Caenorhabditis elegans ZK512.7 (Uncharacterized protein ZK512.7)

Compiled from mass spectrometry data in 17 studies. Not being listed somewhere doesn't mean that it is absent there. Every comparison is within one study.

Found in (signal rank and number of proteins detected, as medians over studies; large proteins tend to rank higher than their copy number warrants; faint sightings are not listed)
whole body: rank 1300 of 5200 (6 studies, 390 to 2700)
whole organism: rank 1300 of 4000 (4 studies, 920 to 1400)
adult worm: rank 920 of 2100 (1 study)
whole animal: rank 2000 of 5000 (3 studies, 1600 to 2100)
gravid adult: rank 2100 of 3400 (1 study)
young adult: rank 2900 of 5200 (2 studies, 2200 to 3600)

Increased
single whole adult Caenorhabditis elegans worms; adult day 10 vs adult day 5: 2x (n=10)

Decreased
single whole adult Caenorhabditis elegans worms; adult day 5 vs adult day 1: 1.7x (n=11)
whole Caenorhabditis elegans worms; ufd-3 mutant vs wild type: 2.1x (n=3)
whole 4-day-old adult Caenorhabditis elegans EG1285 unc-47p::GFP GABAergic reporter worms; 200 µg/mL silica nanoparticles vs water mock control: 1.8x (n=6)
whole wild-type Caenorhabditis elegans worms grown on E. coli; metformin (100 mM) vs untreated, in wild-type worms: 1.5x (n=3)
1-day-old adult Caenorhabditis elegans wild-type worms; cisplatin (300 ug/ml, 6 h) vs untreated: 2.5x (n=4)
1-day-old adult Caenorhabditis elegans sek-1 mutant worms; cisplatin (300 ug/ml, 6 h) vs untreated, in sek-1 mutants: 2.9x (n=4)